# Proteins captured by the pyridoxal probe PL11 versus DMSO in live Staphylococcus aureus USA300

Pyridoxal phosphate (PLP) is the cofactor of many bacterial enzymes, including aminotransferases, decarboxylases and cysteine desulfurases. PL11 is a synthetic pyridoxal analogue with an alkyne handle that cells take up, phosphorylate and load into PLP-dependent enzymes in place of the natural cofactor. Here, S. aureus USA300 cells lacking the PLP biosynthesis gene pdxS were fed the probe or DMSO for 2 h. Probe–enzyme bonds were then fixed by borohydride reduction, and the labelled proteins were clicked to biotin and pulled down on avidin beads.

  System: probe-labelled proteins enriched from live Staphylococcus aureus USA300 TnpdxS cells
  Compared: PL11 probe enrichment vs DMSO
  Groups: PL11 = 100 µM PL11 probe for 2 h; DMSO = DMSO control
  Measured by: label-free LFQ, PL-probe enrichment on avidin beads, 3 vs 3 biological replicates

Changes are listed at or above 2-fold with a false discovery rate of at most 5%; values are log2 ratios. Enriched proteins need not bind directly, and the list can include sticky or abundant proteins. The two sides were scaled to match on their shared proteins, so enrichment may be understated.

Of 892 proteins tested, 38 were enriched.

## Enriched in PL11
symbol,accession,description,log2 fold change,same direction in
SAUSA300_2209,A0A0H2XGP0,N-acetyltransferase domain-containing protein,+6.2,3/3
hemL2,Q2FFN1,"Glutamate-1-semialdehyde 2,1-aminomutase 2",+5.9,3/3
SAUSA300_1304,A0A0H2XH40,VOC domain-containing protein,+5.2,3/3
rocD,A0A0H2XIK4,Ornithine aminotransferase,+4.5,3/3
chdC,Q2FJ56,Coproheme decarboxylase,+4.3,3/3
gcvPB,Q2FGI7,Probable glycine dehydrogenase (decarboxylating) subunit 2,+3.6,3/3
SAUSA300_2631,A0A0H2XIG4,Putative N-acetyltransferase,+3.6,3/3
uppS,A0A0H2XGF2,Isoprenyl transferase,+3.3,3/3
SAUSA300_0535,A0A0H2XJW8,Putative pyridoxal phosphate-dependent acyltransferase,+3.2,3/3
panE,A0A0H2XJU5,2-dehydropantoate 2-reductase,+3.1,3/3
SAUSA300_0360,A0A0H2XFH9,Cys/Met metabolism PLP-dependent enzyme,+2.7,3/3
cysK,A0A0H2XFQ3,Cysteine synthase,+2.5,3/3
sufS,A0A0H2XHJ5,Probable cysteine desulfurase,+2.2,3/3
SAUSA300_0688,A0A0H2XG74,"Oxidoreductase, aldo/keto reductase family",+2.2,3/3
SAUSA300_0359,A0A0H2XG37,Trans-sulfuration enzyme family protein,+2.2,3/3
SAUSA300_2132,Q2FEV9,UPF0457 protein SAUSA300_2132,+2.1,3/3
SAUSA300_0716,A0A0H2XES4,Ribonucleoside-diphosphate reductase,+2.0,3/3
pyrR,Q2FHP0,Bifunctional protein PyrR,+1.8,3/3
ackA,Q2FG27,Acetate kinase,+1.7,3/3
femB,A0A0H2XHG6,Methicillin resistance protein FemB,+1.5,3/3
SAUSA300_2447,A0A0H2XE56,DUF2188 domain-containing protein,+1.4,3/3
rplI,Q2FKP1,Large ribosomal subunit protein bL9,+1.4,3/3
SAUSA300_0093,A0A0H2XFD5,"Transcriptional regulator, LysR family domain protein",+1.4,2/2
rplX,Q2FEQ0,Large ribosomal subunit protein uL24,+1.3,3/3
phoH,A0A0H2XI11,"Phosphate starvation-induced protein, PhoH family",+1.3,3/3
gtaB,Q2FE05,UTP--glucose-1-phosphate uridylyltransferase,+1.3,3/3
rpsU,Q2FGE8,Small ribosomal subunit protein bS21,+1.2,3/3
dapB,Q2FH42,4-hydroxy-tetrahydrodipicolinate reductase,+1.2,3/3
efp,Q2FGJ3,Elongation factor P,+1.1,3/3
SAUSA300_0912,A0A0H2XIJ1,Enoyl-[acyl-carrier-protein] reductase,+1.1,3/3

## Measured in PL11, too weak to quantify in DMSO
symbol,accession,protein,replicates detected
SAUSA300_0041,A0A0H2XID6,ACP synthase,3/3
SAUSA300_0039,A0A0H2XHF3,DUF927 domain-containing protein,3/3
dapA,Q2FH43,4-hydroxy-tetrahydrodipicolinate synthase,3/3
SAUSA300_2515,Q2FDS9,HTH-type transcriptional regulator SAUSA300_2515,3/3
cysM,A0A0H2XG73,Cysteine synthase/cystathionine beta-synthase,3/3
panC,Q2FDR1,Pantothenate synthetase,3/3
SAUSA300_0664,A0A0H2XK60,Uncharacterized protein,3/3
isdH,Q2FG07,Iron-regulated surface determinant protein H,3/3

Many of the most enriched proteins are PLP-dependent enzymes. Examples include glutamate-1-semialdehyde aminomutase, ornithine aminotransferase, the glycine decarboxylase P subunit, cysteine synthases, the cysteine desulfurase SufS and trans-sulfuration enzymes. Other captured proteins, such as acetyltransferases, coproheme decarboxylase and a few ribosomal proteins, are not known to use PLP and may bind the probe off-target or carry over non-specifically.